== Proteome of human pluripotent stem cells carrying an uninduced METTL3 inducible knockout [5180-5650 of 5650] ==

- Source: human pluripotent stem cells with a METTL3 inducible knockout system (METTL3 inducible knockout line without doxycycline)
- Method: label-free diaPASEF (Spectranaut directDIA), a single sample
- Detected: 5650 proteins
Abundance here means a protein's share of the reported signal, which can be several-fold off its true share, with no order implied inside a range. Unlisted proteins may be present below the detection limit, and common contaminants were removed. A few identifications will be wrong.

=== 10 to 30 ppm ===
- BCL9 – B-cell CLL/lymphoma 9 protein
- GGA3 – ADP-ribosylation factor-binding protein GGA3
- JAM3 – Junctional adhesion molecule C
- KLC2 – Kinesin light chain 2
- MRPL52 – Large ribosomal subunit protein mL52

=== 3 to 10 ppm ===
- ABCD4 – Lysosomal cobalamin transporter ABCD4
- ABRAXAS1 – BRCA1-A complex subunit Abraxas 1
- ACAD10 – Acyl-CoA dehydrogenase family member 10
- ACOT8 – Acyl-coenzyme A thioesterase 8
- ACSF3 – Malonate--CoA ligase ACSF3, mitochondrial
- AGAP1 – Arf-GAP with GTPase, ANK repeat and PH domain-containing protein 1
- AGAP3 – Arf-GAP with GTPase, ANK repeat and PH domain-containing protein 3
- AHDC1 – Transcription factor Gibbin
- ALDH5A1 – Succinate-semialdehyde dehydrogenase, mitochondrial
- ALG11 – GDP-Man:Man(3)GlcNAc(2)-PP-Dol alpha-1,2-mannosyltransferase
- AMACR – Alpha-methylacyl-CoA racemase
- ANAPC16 – Anaphase-promoting complex subunit 16
- ANGEL2 – Protein angel homolog 2
- ANKMY2 – Ankyrin repeat and MYND domain-containing protein 2
- APOBEC3F – DNA dC->dU-editing enzyme APOBEC-3F
- ARFGEF3 – Brefeldin A-inhibited guanine nucleotide-exchange protein 3
- ARK2N – Protein ARK2N
- ARL15 – ADP-ribosylation factor-like protein 15
- ARL2BP – ADP-ribosylation factor-like protein 2-binding protein
- ARMCX4 – Armadillo repeat-containing X-linked protein 4
- ARMH3 – Armadillo-like helical domain-containing protein 3
- ARNT – Aryl hydrocarbon receptor nuclear translocator
- ARRB1 – Beta-arrestin-1
- ASAP1 – Arf-GAP with SH3 domain, ANK repeat and PH domain-containing protein 1
- ASF1B – Histone chaperone ASF1B
- ATAD2 – ATPase family AAA domain-containing protein 2
- ATAD5 – ATPase family AAA domain-containing protein 5
- ATG13 – Autophagy-related protein 13
- ATM – Serine-protein kinase ATM
- ATP11C – Phospholipid-transporting ATPase IG
- ATP1A2 – Sodium/potassium-transporting ATPase subunit alpha-2
- BACH1 – Transcription regulator protein BACH1
- BAZ1A – Bromodomain adjacent to zinc finger domain protein 1A
- BCOR – BCL-6 corepressor
- BIN1 – Myc box-dependent-interacting protein 1
- BIRC2 – Baculoviral IAP repeat-containing protein 2
- BLTP3B – Bridge-like lipid transfer protein family member 3B
- BRCA2 – Breast cancer type 2 susceptibility protein
- BRMS1L – Breast cancer metastasis-suppressor 1-like protein
- BRPF3 – Bromodomain and PHD finger-containing protein 3
- C17orf75 – Protein Njmu-R1
- C19orf25 – UPF0449 protein C19orf25
- C19orf47 – Uncharacterized protein C19orf47
- C2CD4C – C2 calcium-dependent domain-containing protein 4C
- C6orf132 – Uncharacterized protein C6orf132
- CACUL1 – CDK2-associated and cullin domain-containing protein 1
- CAMSAP2 – Calmodulin-regulated spectrin-associated protein 2
- CAMSAP3 – Calmodulin-regulated spectrin-associated protein 3
- CANT1 – Soluble calcium-activated nucleotidase 1
- CASP2 – Caspase-2
- CAST – Calpastatin
- CBR4 – 3-oxoacyl-[acyl-carrier-protein] reductase
- CCDC28B – Coiled-coil domain-containing protein 28B
- CCDC8 – Coiled-coil domain-containing protein 8
- CCDC85C – Coiled-coil domain-containing protein 85C
- CDC45 – Cell division control protein 45 homolog
- CDC6 – Cell division control protein 6 homolog
- CDH3 – Cadherin-3
- CDK5RAP2 – CDK5 regulatory subunit-associated protein 2
- CDR2 – Cerebellar degeneration-related protein 2
- CELF2 – CUGBP Elav-like family member 2
- CENPP – Centromere protein P
- CEP192 – Centrosomal protein of 192 kDa
- CEP41 – Centrosomal protein of 41 kDa
- CEP44 – Centrosomal protein of 44 kDa
- CEP55 – Centrosomal protein of 55 kDa
- CEP78 – Centrosomal protein of 78 kDa
- CEP97 – Centrosomal protein of 97 kDa
- CHM – Rab proteins geranylgeranyltransferase component A 1
- CHML – Rab proteins geranylgeranyltransferase component A 2
- CHUK – Inhibitor of nuclear factor kappa-B kinase subunit alpha
- CINP – Cyclin-dependent kinase 2-interacting protein
- CIZ1 – Cip1-interacting zinc finger protein
- CKAP2L – Cytoskeleton-associated protein 2-like
- CLCC1 – Chloride channel CLIC-like protein 1
- CLCN6 – H(+)/Cl(-) exchange transporter 6
- CLIP1 – CAP-Gly domain-containing linker protein 1
- CMIP – C-Maf-inducing protein
- CNIH1 – Protein cornichon homolog 1
- CNMD – Leukocyte cell-derived chemotaxin 1
- CNNM4 – Metal transporter CNNM4
- COL14A1 – Collagen alpha-1(XIV) chain
- COL6A3 – Collagen alpha-3(VI) chain
- COP1 – E3 ubiquitin-protein ligase COP1
- COPRS – Coordinator of PRMT5 and differentiation stimulator
- CP – Ceruloplasmin
- CRIP2 – Cysteine-rich protein 2
- CWF19L2 – CWF19-like protein 2
- CYFIP2 – Cytoplasmic FMR1-interacting protein 2
- DCAF11 – DDB1- and CUL4-associated factor 11
- DDX11L8/DDX11 – Putative ATP-dependent DNA helicase DDX11-like protein 8
- DENND2B – DENN domain-containing protein 2B
- DENND4C – DENN domain-containing protein 4C
- DES – Desmin
- DHX35 – Probable ATP-dependent RNA helicase DHX35
- DIP2B – Disco-interacting protein 2 homolog B
- DMD – Dystrophin
- DNA2 – DNA replication ATP-dependent helicase/nuclease DNA2
- DNAJB14 – DnaJ homolog subfamily B member 14
- DNAJB5 – DnaJ homolog subfamily B member 5
- DNPH1 – 5-hydroxymethyl-dUMP N-hydrolase
- DNTTIP1 – Deoxynucleotidyltransferase terminal-interacting protein 1
- DOCK1 – Dedicator of cytokinesis protein 1
- DOCK6 – Dedicator of cytokinesis protein 6
- DPPA2 – Developmental pluripotency-associated protein 2
- DPYSL5 – Dihydropyrimidinase-related protein 5
- DROSHA – Ribonuclease 3
- DTWD1 – tRNA-uridine aminocarboxypropyltransferase 1
- DUS3L – tRNA-dihydrouridine(47) synthase [NAD(P)(+)]-like
- EAPP – E2F-associated phosphoprotein
- ECHDC3 – Enoyl-CoA hydratase domain-containing protein 3, mitochondrial
- EDIL3 – EGF-like repeat and discoidin I-like domain-containing protein 3
- EGFL7 – Epidermal growth factor-like protein 7
- EHBP1 – EH domain-binding protein 1
- EIPR1 – EARP and GARP complex-interacting protein 1
- ELF1 – ETS-related transcription factor Elf-1
- ELF2 – ETS-related transcription factor Elf-2
- EPHB2 – Ephrin type-B receptor 2
- EPHX2 – Bifunctional epoxide hydrolase 2
- ERCC6 – DNA excision repair protein ERCC-6
- ERF – ETS domain-containing transcription factor ERF
- ERICH5 – Glutamate-rich protein 5
- ERLEC1 – Endoplasmic reticulum lectin 1
- FAM111B – Serine protease FAM111B
- FAM114A1 – Protein NOXP20
- FAM117B – Protein FAM117B
- FAM169A – Soluble lamin-associated protein of 75 kDa
- FAM171A2 – Protein FAM171A2
- FAM193A – Protein FAM193A
- FAM83F – Protein FAM83F
- FBXO3 – F-box only protein 3
- FBXO38 – F-box only protein 38
- FEM1B – Protein fem-1 homolog B
- FHIP2A – FHF complex subunit HOOK interacting protein 2A
- FIGNL1 – Fidgetin-like protein 1
- FLCN – Folliculin
- FOXK2 – Forkhead box protein K2
- FOXP1 – Forkhead box protein P1
- FPGT – Fucose-1-phosphate guanylyltransferase
- FRYL – Protein furry homolog-like
- FYTTD1 – UAP56-interacting factor
- FZD5 – Frizzled-5
- GABRB3 – Gamma-aminobutyric acid receptor subunit beta-3
- GALK2 – N-acetylgalactosamine kinase
- GALNT3 – Polypeptide N-acetylgalactosaminyltransferase 3
- GARRE1 – Granule associated Rac and RHOG effector protein 1
- GATM – Glycine amidinotransferase, mitochondrial
- GCC1 – GRIP and coiled-coil domain-containing protein 1
- GDAP2 – Ganglioside-induced differentiation-associated protein 2
- GMIP – GEM-interacting protein
- GNAI1 – Guanine nucleotide-binding protein G(i) subunit alpha-1
- GOLM2 – Protein GOLM2
- GPAM – Glycerol-3-phosphate acyltransferase 1, mitochondrial
- GPAT4 – Glycerol-3-phosphate acyltransferase 4
- GPBP1 – Vasculin
- GPC2 – Glypican-2
- GPR107 – Protein GPR107
- GRB10 – Growth factor receptor-bound protein 10
- GSDME – Gasdermin-E
- GTF2H1 – General transcription factor IIH subunit 1
- GTF3C6 – General transcription factor 3C polypeptide 6
- HAUS3 – HAUS augmin-like complex subunit 3
- HAUS7 – HAUS augmin-like complex subunit 7
- HEATR5A – HEAT repeat-containing protein 5A
- HEXIM2 – Protein HEXIM2
- HIP1R – Huntingtin-interacting protein 1-related protein
- HJURP – Holliday junction recognition protein
- HLA-E – HLA class I histocompatibility antigen, alpha chain E
- HMGCR – 3-hydroxy-3-methylglutaryl-coenzyme A reductase
- HSPG2 – Basement membrane-specific heparan sulfate proteoglycan core protein
- IBTK – Inhibitor of Bruton tyrosine kinase
- ICE1 – Little elongation complex subunit 1
- ICE2 – Little elongation complex subunit 2
- IFI16 – Gamma-interferon-inducible protein 16
- IFT74 – Intraflagellar transport protein 74 homolog
- IFT81 – Intraflagellar transport protein 81 homolog
- INO80B – INO80 complex subunit B
- INSR – Insulin receptor
- IRF2BP2 – Interferon regulatory factor 2-binding protein 2
- IRF6 – Interferon regulatory factor 6
- ITGA3 – Integrin alpha-3
- ITM2B – Integral membrane protein 2B
- ITSN2 – Intersectin-2
- JADE2 – E3 ubiquitin-protein ligase Jade-2
- JADE3 – Protein Jade-3
- JAG1 – Protein jagged-1
- JPH1 – Junctophilin-1
- JUN – Transcription factor Jun
- KBTBD8 – Kelch repeat and BTB domain-containing protein 8
- KCMF1 – E3 ubiquitin-protein ligase KCMF1
- KCTD10 – BTB/POZ domain-containing adapter for CUL3-mediated RhoA degradation protein 3
- KCTD5 – BTB/POZ domain-containing protein KCTD5
- KDELR1 – ER lumen protein-retaining receptor 1
- KDF1 – Keratinocyte differentiation factor 1
- KDM6A – Lysine-specific demethylase 6A
- KDR – Vascular endothelial growth factor receptor 2
- KIAA0319L – Dyslexia-associated protein KIAA0319-like protein
- KIAA1671 – Uncharacterized protein KIAA1671
- KIF13B – Kinesin-like protein KIF13B
- KIRREL1 – Kin of IRRE-like protein 1
- KLHDC3 – Kelch domain-containing protein 3
- KLHDC4 – Kelch domain-containing protein 4
- KLHL26 – Kelch-like protein 26
- KMT2A – Histone-lysine N-methyltransferase 2A
- KMT2B – Histone-lysine N-methyltransferase 2B
- KMT2D – Histone-lysine N-methyltransferase 2D
- KNL1 – Outer kinetochore KNL1 complex subunit KNL1
- KYAT1 – Kynurenine--oxoglutarate transaminase 1
- LAMA1 – Laminin subunit alpha-1
- LAMB2 – Laminin subunit beta-2
- LARP1B – La-related protein 1B
- LDLRAP1 – Low density lipoprotein receptor adapter protein 1
- LEFTY2 – Left-right determination factor 2
- LGALSL – Galectin-related protein
- LGR4 – Leucine-rich repeat-containing G-protein coupled receptor 4
- LIN7A – Protein lin-7 homolog A
- LMO4 – LIM domain transcription factor LMO4
- LRIG1 – Leucine-rich repeats and immunoglobulin-like domains protein 1
- LRIG2 – Leucine-rich repeats and immunoglobulin-like domains protein 2
- LRRC8D – Volume-regulated anion channel subunit LRRC8D
- MACO1 – Macoilin
- MALT1 – Mucosa-associated lymphoid tissue lymphoma translocation protein 1
- MAML1 – Mastermind-like protein 1
- MAN1A1 – Mannosyl-oligosaccharide 1,2-alpha-mannosidase IA
- MAP4K5 – Mitogen-activated protein kinase kinase kinase kinase 5
- MAPRE3 – Microtubule-associated protein RP/EB family member 3
- MARS2 – Methionine--tRNA ligase, mitochondrial
- MBD1 – Methyl-CpG-binding domain protein 1
- MBD4 – Methyl-CpG-binding domain protein 4
- MBTD1 – MBT domain-containing protein 1
- MCCC1 – Methylcrotonoyl-CoA carboxylase subunit alpha, mitochondrial
- MED10 – Mediator of RNA polymerase II transcription subunit 10
- MED12 – Mediator of RNA polymerase II transcription subunit 12
- MED7 – Mediator of RNA polymerase II transcription subunit 7
- METTL14 – N(6)-adenosine-methyltransferase non-catalytic subunit METTL14
- METTL18 – Histidine protein methyltransferase 1 homolog
- MGAT2 – Alpha-1,6-mannosyl-glycoprotein 2-beta-N-acetylglucosaminyltransferase
- MGRN1 – E3 ubiquitin-protein ligase MGRN1
- MIB1 – E3 ubiquitin-protein ligase MIB1
- MKRN1 – E3 ubiquitin-protein ligase makorin-1
- MOCS1 – Molybdenum cofactor biosynthesis protein 1
- MON1B – Vacuolar fusion protein MON1 homolog B
- MPDZ – Multiple PDZ domain protein
- MPZL1 – Myelin protein zero-like protein 1
- MRM2 – rRNA methyltransferase 2, mitochondrial
- MRNIP – MRN complex-interacting protein
- MRTFA – Myocardin-related transcription factor A
- MSANTD2 – Myb/SANT-like DNA-binding domain-containing protein 2
- MSL1 – Male-specific lethal 1 homolog
- MTFMT – Methionyl-tRNA formyltransferase, mitochondrial
- MTG2 – Mitochondrial ribosome-associated GTPase 2
- MTMR1 – Phosphatidylinositol-3-phosphate phosphatase MTMR1
- MTMR6 – Phosphatidylinositol-3,5-bisphosphate 3-phosphatase MTMR6
- MTNAP1 – Mitochondrial nucleoid-associated protein 1
- MTO1 – 5-taurinomethyluridine-[tRNA] synthase subunit MTO1, mitochondrial
- MTRR – Methionine synthase reductase
- MUTYH – Adenine DNA glycosylase
- NADSYN1 – Glutamine-dependent NAD(+) synthetase
- NARF – Nuclear prelamin A recognition factor
- NAV2 – Neuron navigator 2
- NAXD – ATP-dependent (S)-NAD(P)H-hydrate dehydratase
- NCOR1 – Nuclear receptor corepressor 1
- NDE1 – Nuclear distribution protein nudE homolog 1
- NEDD1 – Protein NEDD1
- NFX1 – Transcriptional repressor NF-X1
- NLGN4X/NLGN4Y/NLGN2 – Neuroligin-4, X-linked
- NLRX1 – NLR family member X1
- NODAL – Nodal homolog
- NSMAF – Protein FAN
- NTPCR – Cancer-related nucleoside-triphosphatase
- NUBPL – Iron-sulfur cluster transfer protein NUBPL
- OSBPL1A – Oxysterol-binding protein-related protein 1
- OSBPL2 – Oxysterol-binding protein-related protein 2
- OSBPL6 – Oxysterol-binding protein-related protein 6
- PANX1 – Pannexin-1
- PCBP4 – Poly(rC)-binding protein 4
- PCGF2 – Polycomb group RING finger protein 2
- PCGF6 – Polycomb group RING finger protein 6
- PCLAF – PCNA-associated factor
- PDE5A – cGMP-specific 3',5'-cyclic phosphodiesterase
- PDLIM4 – PDZ and LIM domain protein 4
- PDZD8 – PDZ domain-containing protein 8
- PEG10 – Retrotransposon-derived protein PEG10
- PIBF1 – Progesterone-induced-blocking factor 1
- PICK1 – PRKCA-binding protein
- PIKFYVE – 1-phosphatidylinositol 3-phosphate 5-kinase
- PJA2 – E3 ubiquitin-protein ligase Praja-2
- PKNOX1 – Homeobox protein PKNOX1
- PKP2 – Plakophilin-2
- PM20D2 – Xaa-Arg dipeptidase
- PNPLA4 – Patatin-like phospholipase domain-containing protein 4
- POLE4 – DNA polymerase epsilon subunit 4
- POLR2M – DNA-directed RNA polymerase II subunit GRINL1A
- POT1 – Protection of telomeres protein 1
- PPP1R12C – Protein phosphatase 1 regulatory subunit 12C
- PPP1R21 – Protein phosphatase 1 regulatory subunit 21
- PPP1R37 – Protein phosphatase 1 regulatory subunit 37
- PRKRIP1 – PRKR-interacting protein 1
- PRPF40B – Pre-mRNA-processing factor 40 homolog B
- PRR11 – Proline-rich protein 11
- PRTFDC1 – Phosphoribosyltransferase domain-containing protein 1
- PTPN13 – Tyrosine-protein phosphatase non-receptor type 13
- PTPN14 – Tyrosine-protein phosphatase non-receptor type 14
- PTPRZ1 – Receptor-type tyrosine-protein phosphatase zeta
- PWWP3A – PWWP domain-containing DNA repair factor 3A
- QSOX1 – Sulfhydryl oxidase 1
- R3HCC1L – Coiled-coil domain-containing protein R3HCC1L
- RAB15 – Ras-related protein Rab-15
- RAB25 – Ras-related protein Rab-25
- RAD51AP1 – RAD51-associated protein 1
- RALBP1 – RalA-binding protein 1
- RALGAPA1 – Ral GTPase-activating protein subunit alpha-1
- RELB – Transcription factor RelB
- REPIN1 – DNA-binding protein REPIN1
- RFXAP – Regulatory factor X-associated protein
- RHBDD1 – Rhomboid-related protein 4
- RICTOR – Rapamycin-insensitive companion of mTOR
- RIPK2 – Receptor-interacting serine/threonine-protein kinase 2
- RNF10 – E3 ubiquitin-protein ligase RNF10
- RNF13 – E3 ubiquitin-protein ligase RNF13
- RNF34 – E3 ubiquitin-protein ligase RNF34
- ROR1 – Inactive tyrosine-protein kinase transmembrane receptor ROR1
- RPUSD4 – Pseudouridylate synthase RPUSD4, mitochondrial
- RTP1 – Receptor-transporting protein 1
- RUSF1 – RUS family member 1
- RXRA/RXRB/RXRG – Retinoic acid receptor RXR-alpha
- SACS – Sacsin
- SARAF – Store-operated calcium entry-associated regulatory factor
- SBF1 – Myotubularin-related protein 5
- SDHAF2 – Succinate dehydrogenase assembly factor 2, mitochondrial
- SDR39U1 – Epimerase family protein SDR39U1
- SEC14L1 – SEC14-like protein 1
- SEC22A – Vesicle-trafficking protein SEC22a
- SECISBP2 – Selenocysteine insertion sequence-binding protein 2
- SEMA4D – Semaphorin-4D
- SENP1 – Sentrin-specific protease 1
- SENP6 – Sentrin-specific protease 6
- SH3BGR – SH3 domain-binding glutamic acid-rich protein
- SH3BP5L – SH3 domain-binding protein 5-like
- SHCBP1 – SHC SH2 domain-binding protein 1
- SHROOM2 – Protein Shroom2
- SIK3 – Serine/threonine-protein kinase SIK3
- SIN3B – Paired amphipathic helix protein Sin3b
- SIPA1L1 – Signal-induced proliferation-associated 1-like protein 1
- SLC30A5 – Proton-coupled zinc antiporter SLC30A5
- SLC35E1 – Solute carrier family 35 member E1
- SLC39A6 – Zinc transporter ZIP6
- SLC4A2 – Anion exchange protein 2
- SLMAP – Sarcolemmal membrane-associated protein
- SMARCA2 – SWI/SNF-related matrix-associated actin-dependent regulator of chromatin subfamily A member 2
- SMG6 – Telomerase-binding protein EST1A
- SORBS1 – Sorbin and SH3 domain-containing protein 1
- SP2 – Transcription factor Sp2
- SPC25 – Kinetochore protein Spc25
- SPEN – Msx2-interacting protein
- SPICE1 – Spindle and centriole-associated protein 1
- SPTBN2 – Spectrin beta chain, non-erythrocytic 2
- SPTY2D1 – Protein SPT2 homolog
- SRR – Serine racemase
- STIL – SCL-interrupting locus protein
- STX17 – Syntaxin-17
- STX2 – Syntaxin-2
- STXBP4 – Syntaxin-binding protein 4
- SYN3 – Synapsin-3
- TAB2 – TGF-beta-activated kinase 1 and MAP3K7-binding protein 2
- TAF1 – Transcription initiation factor TFIID subunit 1
- TAF10 – Transcription initiation factor TFIID subunit 10
- TAF11 – Transcription initiation factor TFIID subunit 11
- TAF2 – Transcription initiation factor TFIID subunit 2
- TANGO6 – Transport and Golgi organization protein 6 homolog
- TARS3 – Threonine--tRNA ligase 2, cytoplasmic
- TASOR2 – Protein TASOR 2
- TBC1D22B – TBC1 domain family member 22B
- TDRKH – Tudor and KH domain-containing protein
- TET1 – Methylcytosine dioxygenase TET1
- TFAP4 – Transcription factor AP-4
- THAP4 – Peroxynitrite isomerase THAP4
- THNSL1 – Threonine synthase-like 1
- THUMPD2 – U6 snRNA (guanine-N(2))-methyltransferase THUMPD2
- TMEM120B – Transmembrane protein 120B
- TMEM126B – Complex I assembly factor TMEM126B, mitochondrial
- TMEM147 – BOS complex subunit TMEM147
- TMEM222 – Transmembrane protein 222
- TMEM35B – Transmembrane protein 35B
- TMEM9 – Proton-transporting V-type ATPase complex assembly regulator TMEM9
- TMT1B – Thiol S-methyltransferase TMT1B
- TP53BP2 – Apoptosis-stimulating of p53 protein 2
- TRAFD1 – TRAF-type zinc finger domain-containing protein 1
- TRAPPC9 – Trafficking protein particle complex subunit 9
- TRIM3 – Tripartite motif-containing protein 3
- TRIM56 – E3 ubiquitin-protein ligase TRIM56
- TRIO – Triple functional domain protein
- TRIP11 – Thyroid receptor-interacting protein 11
- TRMT13 – tRNA:m(4)X modification enzyme TRM13 homolog
- TRMT2A – tRNA (uracil-5-)-methyltransferase homolog A
- TRMU – Mitochondrial tRNA-specific 2-thiouridylase 1
- TSEN2 – tRNA-splicing endonuclease subunit Sen2
- TSPYL1 – Testis-specific Y-encoded-like protein 1
- TTC21B – Tetratricopeptide repeat protein 21B
- TTC39C – Tetratricopeptide repeat protein 39C
- TTN – Titin
- TUT4 – Terminal uridylyltransferase 4
- TWNK – Twinkle mtDNA helicase
- TYSND1 – Peroxisomal leader peptide-processing protease
- UACA – Uveal autoantigen with coiled-coil domains and ankyrin repeats
- UBAP1 – Ubiquitin-associated protein 1
- UBE2J1 – Ubiquitin-conjugating enzyme E2 J1
- UBR3 – E3 ubiquitin-protein ligase UBR3
- UGT8 – 2-hydroxyacylsphingosine 1-beta-galactosyltransferase
- UNC119 – Protein unc-119 homolog A
- USP46 – Ubiquitin carboxyl-terminal hydrolase 46
- UTRN – Utrophin
- VANGL2 – Vang-like protein 2
- VPS26C – Vacuolar protein sorting-associated protein 26C
- WDFY2 – WD repeat and FYVE domain-containing protein 2
- WDR20 – WD repeat-containing protein 20
- WDR91 – WD repeat-containing protein 91
- WDSUB1 – WD repeat, SAM and U-box domain-containing protein 1
- WNK2 – Serine/threonine-protein kinase WNK2
- XIAP – E3 ubiquitin-protein ligase XIAP
- XPO6 – Exportin-6
- YAE1 – Protein YAE1 homolog
- YEATS2 – YEATS domain-containing protein 2
- YIF1A – Protein YIF1A
- YPEL5 – Protein yippee-like 5
- YY1AP1 – YY1-associated protein 1
- ZBTB33 – Transcriptional regulator Kaiso
- ZBTB8OS – Protein archease
- ZC3H7B – Zinc finger CCCH domain-containing protein 7B
- ZFAND1 – AN1-type zinc finger protein 1
- ZFAND5 – AN1-type zinc finger protein 5
- ZFC3H1 – Zinc finger C3H1 domain-containing protein
- ZFY/ZFX – Zinc finger Y-chromosomal protein
- ZFYVE21 – Zinc finger FYVE domain-containing protein 21
- ZNF131 – Zinc finger protein 131
- ZNF292 – Zinc finger protein 292
- ZNF330 – Zinc finger protein 330
- ZNF423 – Zinc finger protein 423
- ZNF507 – Zinc finger protein 507
- ZNF511 – Zinc finger protein 511
- ZNF589 – Zinc finger protein 589
- ZNF592 – Zinc finger protein 592
- ZNF608 – Zinc finger protein 608
- ZNF8 – Zinc finger protein 8

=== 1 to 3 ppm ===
- AMPD3 – AMP deaminase 3
- CENPE – Centromere-associated protein E
- CEP152 – Centrosomal protein of 152 kDa
- CHFR – E3 ubiquitin-protein ligase CHFR
- EPS8 – Epidermal growth factor receptor kinase substrate 8
- FANCG – Fanconi anemia group G protein
- FGD6 – FYVE, RhoGEF and PH domain-containing protein 6
- HELZ2 – 3'-5' exoribonuclease HELZ2
- HOOK2 – Protein Hook homolog 2
- LAMA5 – Laminin subunit alpha-5
- LOXL2 – Lysyl oxidase homolog 2
- NAA16 – N-alpha-acetyltransferase 16, NatA auxiliary subunit
- OFD1 – Centriole and centriolar satellite protein OFD1
- SNX16 – Sorting nexin-16
- THBS2 – Thrombospondin-2
- TUBGCP5 – Gamma-tubulin complex component 5
- TXNL4B – Thioredoxin-like protein 4B
- USP3 – Ubiquitin carboxyl-terminal hydrolase 3
- WWC2 – Protein WWC2
- ZFP64 – Zinc finger protein 64
- ZNF185 – Zinc finger protein 185
- ZZEF1 – Zinc finger ZZ-type and EF-hand domain-containing protein 1